# Rps29 (Small ribosomal subunit protein uS14), Mus musculus (entries 1 to 183 of 367)

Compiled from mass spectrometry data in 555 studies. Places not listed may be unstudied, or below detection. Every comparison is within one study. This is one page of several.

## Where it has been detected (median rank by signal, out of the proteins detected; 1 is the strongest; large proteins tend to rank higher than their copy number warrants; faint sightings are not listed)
- small cell lung cancer cells: no. 81 of 5700 (1 study)
- J774A.1 cells: no. 85 of 5900 (1 study)
- immortalized bone marrow-derived macrophages: no. 94 of 4400 (5 studies, 65 to 560)
- BMA3.1A7 cells: no. 110 of 5500 (1 study)
- pancreas: no. 180 of 7000 (3 studies, 120 to 350)
- CGR8 cells: no. 190 of 6000 (1 study)
- IMG microglial cells: no. 220 of 7700 (2 studies, 200 to 240)
- intestinal crypts: no. 170 of 4100 (1 study)
- primary myoblasts: no. 230 of 5000 (2 studies, 100 to 360)
- pluripotent stem cells: no. 270 of 7000 (1 study)
- BV-2 cells: no. 280 of 6200 (3 studies, 200 to 710)
- Paneth cells: no. 240 of 4600 (1 study)
- Paneth cells (Mus musculus with Salmonella enterica): no. 240 of 4600 (1 study)
- hematopoietic progenitor cells: no. 300 of 6600 (1 study)
- Neuro-2a cells: no. 280 of 5200 (4 studies, 180 to 650)
- stomach: no. 360 of 8000 (2 studies, 300 to 410)
- calvarial osteoblasts: no. 290 of 4800 (1 study)
- cultured microglia: no. 350 of 7000 (1 study)
- Th2 cells: no. 360 of 7100 (1 study)
- peritoneal macrophages: no. 360 of 6800 (1 study)
- GT1-7 cells: no. 270 of 3700 (1 study)
- MEF cells: no. 320 of 5100 (1 study)
- mIMCD-3 cells: no. 320 of 5100 (2 studies, 230 to 410)
- skin: no. 320 of 5100 (2 studies, 320 to 330)
- pancreatic cancer cells: no. 390 of 7100 (1 study)
- hippocampal neurons: no. 420 of 8000 (1 study)
- bone marrow inflammatory monocytes: no. 390 of 6700 (1 study)
- dorsal root ganglion: no. 470 of 8800 (2 studies, 250 to 680)
- anterior presomitic mesoderm: no. 430 of 7500 (1 study)
- Pfa1 embryonic fibroblasts: no. 220 of 1900 (1 study)
- somites: no. 440 of 7500 (1 study)
- posterior presomitic mesoderm: no. 450 of 7400 (1 study)
- mast cells: no. 430 of 6600 (1 study)
- liver-recruited macrophages: no. 360 of 4600 (1 study)
- bone marrow: no. 270 of 2500 (3 studies, 270 to 330)
- head: no. 420 of 5800 (1 study)
- blood myeloid cells: no. 430 of 6000 (1 study)
- thoracic aorta: no. 490 of 7900 (1 study)
- cancer-associated fibroblasts: no. 450 of 5500 (1 study)
- kidney medullary cells: no. 400 of 4200 (1 study)
- intestine: no. 540 of 7800 (2 studies, 510 to 580)
- spleen: no. 590 of 7800 (8 studies, middle half 440 to 940)
- small intestine: no. 590 of 6900 (1 study)
- macrophages: no. 530 of 5500 (2 studies, 290 to 760)
- C2C12 myotubes: no. 520 of 5400 (2 studies, 330 to 720)
- CD8+ T cells: no. 580 of 6700 (14 studies, middle half 250 to 870)
- pancreatic epithelial cells: no. 530 of 5400 (1 study)
- gastruloids: no. 520 of 5000 (1 study)
- bone marrow-derived dendritic cells (Mus musculus with Murine coronavirus): no. 380 of 2600 (1 study)
- RAW264.7 cells: no. 540 of 5300 (3 studies, 100 to 1100)
- embryonic fibroblasts: no. 560 of 5100 (22 studies, middle half 300 to 870)
- leukemia stem cells: no. 610 of 6100 (2 studies, 290 to 920)
- mammary tumor cells: no. 410 of 2800 (2 studies, 250 to 580)
- blastocyst: no. 520 of 4400 (3 studies, 150 to 1700)
- RIL-175 cells: no. 350 of 1900 (1 study)
- spinal cord macrophages: no. 740 of 8400 (1 study)
- γδT17 cells: no. 630 of 6100 (1 study)
- olfactory bulb: no. 590 of 5200 (2 studies, 580 to 600)
- thymus: no. 740 of 7800 (3 studies, 700 to 1100)
- intestinal epithelial cells: no. 710 of 7300 (1 study)
- primary neurons: no. 810 of 9200 (1 study)
- colon (Mus musculus with Citrobacter rodentium): no. 600 of 4700 (1 study)
- Hoxb8-derived macrophages: no. 630 of 5100 (2 studies, 380 to 890)
- fetal liver HSPCs: no. 540 of 3800 (1 study)
- lung adenocarcinoma cells: no. 660 of 5500 (1 study)
- neural progenitor cells: no. 610 of 4600 (2 studies, 400 to 810)
- Pfa1 cells: no. 570 of 4100 (1 study)
- skin fibroblasts: no. 660 of 5400 (1 study)
- bone marrow monocytes: no. 600 of 4100 (1 study)
- LM3 cells: no. 750 of 5800 (1 study)
- bone marrow-derived dendritic cells: no. 500 of 2600 (1 study)
- embryonic stem cells: no. 710 of 4900 (24 studies, middle half 340 to 1400)
- neural stem cells: no. 820 of 6500 (2 studies, 760 to 880)
- back skin: no. 610 of 3600 (1 study)
- CD4+ T cells: no. 830 of 6600 (8 studies, middle half 120 to 1800)
- type II pneumocytes: no. 410 of 1600 (1 study)
- bone marrow-derived macrophages (Mus musculus with Mycobacterium avium): no. 480 of 2100 (1 study)
- lung neutrophils: no. 640 of 3800 (1 study)
- epididymal white adipose tissue: no. 820 of 5500 (4 studies, 140 to 2800)
- blood progenitor cells: no. 1000 of 8300 (1 study)
- intestinal organoids: no. 760 of 4600 (3 studies, 580 to 1700)
- quadriceps muscle: no. 730 of 4200 (2 studies, 520 to 930)
- cardiac outflow tract: no. 880 of 6200 (1 study)
- MPC3 cells: no. 580 of 2500 (1 study)
- induced regulatory T cells: no. 700 of 3800 (1 study)
- glomerulus: no. 930 of 6300 (3 studies, 300 to 1300)
- immortalized macrophages: no. 690 of 3400 (2 studies, 61 to 1300)
- jejunum: no. 890 of 5400 (3 studies, 310 to 1400)
- neocortex: no. 870 of 5100 (1 study)
- preCFU-E bone marrow progenitors: no. 820 of 4400 (1 study)
- microglia: no. 980 of 6300 (7 studies, 430 to 2000)
- Hoxb8 progenitor cells: no. 850 of 4800 (1 study)
- gonadal white adipocytes: no. 1100 of 7600 (1 study)
- cecal submucosal edema: no. 560 of 2100 (1 study)
- cerebellum: no. 750 of 3600 (7 studies, 280 to 2000)
- bone marrow-derived macrophages: no. 890 of 5100 (9 studies, middle half 490 to 1700)
- CT26 cells: no. 590 of 2100 (1 study)
- morula: no. 760 of 3500 (2 studies, 710 to 800)
- submandibular gland: no. 800 of 3900 (1 study)
- MC3T3 cells: no. 290 of 480 (1 study)
- embryo: no. 970 of 5400 (2 studies, 930 to 1000)
- brain endothelial cells: no. 930 of 4900 (4 studies, 420 to 1200)
- reprogrammed hepatocytes: no. 830 of 3800 (1 study)
- EpH4 cells: no. 570 of 1800 (1 study)
- pancreatic islets: no. 1100 of 7200 (4 studies, 440 to 3400)
- marginal zone B cells: no. 950 of 4900 (1 study)
- splenic marginal zone B cells: no. 960 of 4900 (1 study)
- retinal progenitor cells: no. 940 of 4700 (1 study)
- osteoclasts: no. 800 of 3400 (1 study)
- iKras PDAC cells: no. 990 of 5100 (1 study)
- neuroblastoma tumor: no. 1300 of 8200 (2 studies, 1000 to 1500)
- AML12 cells: no. 1000 of 5600 (2 studies, 690 to 1400)
- lens: no. 780 of 3100 (2 studies, 590 to 970)
- cytotoxic T cells: no. 1100 of 6600 (5 studies, 790 to 1800)
- NIH-3T3 cells: no. 1000 of 5300 (6 studies, 310 to 1600)
- paw skin: no. 1200 of 6900 (2 studies, 810 to 1600)
- muscle stem cells: no. 1100 of 5900 (2 studies, 280 to 2000)
- activated T cells: no. 710 of 2300 (1 study)
- bone marrow pro/pre-B cells: no. 960 of 4200 (1 study)
- cecum: no. 970 of 4200 (1 study)
- spinal cord stem cell cultures: no. 1100 of 4900 (1 study)
- splenic red pulp macrophages: no. 1200 of 6400 (1 study)
- MII oocytes: no. 1100 of 5200 (2 studies, 940 to 1300)
- Purkinje cells: no. 800 of 2600 (1 study)
- spermatocytes: no. 1300 of 7000 (1 study)
- prostate: no. 900 of 3100 (2 studies, 450 to 1300)
- late 1-cell embryo: no. 1200 of 5200 (2 studies, 1100 to 1300)
- bEnd.3 cells: no. 1200 of 5300 (2 studies, 950 to 1500)
- preosteoclasts: no. 1200 of 5600 (1 study)
- retina: no. 1100 of 4500 (10 studies, middle half 950 to 1500)
- hypothalamus: no. 1400 of 6600 (2 studies, 1300 to 1400)
- lung: no. 1300 of 5700 (12 studies, middle half 650 to 2200)
- colon: no. 1000 of 3700 (10 studies, middle half 850 to 1600)
- liver: no. 1200 of 5000 (64 studies, middle half 760 to 1800)
- pericytes: no. 1200 of 5000 (1 study)
- ileum: no. 1400 of 6100 (1 study)
- Th17 cells: no. 1400 of 6000 (1 study)
- late 2-cell embryo: no. 1300 of 5200 (2 studies, 1000 to 1500)
- tenocytes: no. 1400 of 6200 (1 study)
- heart: no. 1100 of 3800 (22 studies, middle half 970 to 1500)
- monocytic MDSCs: no. 800 of 1900 (1 study)
- soleus muscle: no. 1300 of 5000 (3 studies, 360 to 2700)
- pulmonary artery smooth muscle cells: no. 890 of 2200 (1 study)
- preMegE bone marrow progenitors: no. 1200 of 4200 (1 study)
- small intestine epithelium: no. 1200 of 4200 (2 studies, 1100 to 1400)
- splenic CD4+ T cells: no. 790 of 1700 (1 study)
- ovary: no. 1600 of 6900 (2 studies, 1000 to 2200)
- orthotopic ovarian tumor: no. 600 of 930 (1 study)
- skeletal muscle: no. 1200 of 3700 (10 studies, middle half 1000 to 1800)
- forearm bone: no. 1600 of 6400 (1 study)
- femur: no. 1200 of 3700 (2 studies, 700 to 1700)
- lineage-negative bone marrow cells: no. 1300 of 4000 (1 study)
- aorta: no. 1300 of 4000 (2 studies, 420 to 2100)
- spleen T cells: no. 1200 of 3300 (1 study)
- kidney: no. 1500 of 5200 (17 studies, middle half 870 to 1800)
- MIN6 cells: no. 1100 of 3000 (1 study)
- renal proximal tubule cells: no. 920 of 2000 (1 study)
- spermatogonia: no. 1600 of 5900 (2 studies, 1300 to 1900)
- pelvis: no. 1600 of 6100 (1 study)
- visceral adipose tissue: no. 1900 of 8700 (1 study)
- Hepa 1-6 cells: no. 1600 of 6100 (2 studies, 600 to 2600)
- subcutaneous adipose tissue: no. 1900 of 8700 (1 study)
- gastrocnemius muscle: no. 1200 of 3400 (5 studies, 730 to 1900)
- sublingual gland: no. 1300 of 3900 (1 study)
- tibialis anterior muscle: no. 1000 of 2400 (2 studies, 850 to 1200)
- hepatocytes: no. 1500 of 5300 (4 studies, 1200 to 2000)
- forepaw: no. 1300 of 3500 (1 study)
- sperm: no. 1400 of 4200 (3 studies, 1200 to 2600)
- naive CD4+ T cells: no. 1300 of 3800 (3 studies, 1100 to 1800)
- proximal colon: no. 1700 of 5900 (1 study)
- distal colon: no. 1700 of 6000 (1 study)
- heart left ventricle: no. 1300 of 3500 (2 studies, 790 to 1800)
- lung tumor: no. 1600 of 5000 (2 studies, 990 to 2100)
- cerebral cortex: no. 1500 of 4400 (8 studies, middle half 1000 to 2000)
- reticulocytes: no. 980 of 1900 (1 study)
- right ventricle: no. 1600 of 5000 (2 studies, 1400 to 1700)
- sciatic nerve: no. 1800 of 6400 (5 studies, 1700 to 3600)
- T cells: no. 1800 of 6100 (3 studies, 380 to 2800)
- CLU177 cells: no. 1400 of 4100 (1 study)
- brown adipose tissue: no. 1600 of 5300 (6 studies, 850 to 3100)
- gastric epithelial cells: no. 1500 of 4400 (1 study)
- N9 microglia: no. 1800 of 6300 (1 study)
- skeletal muscle fibers: no. 950 of 1700 (2 studies, 770 to 1100)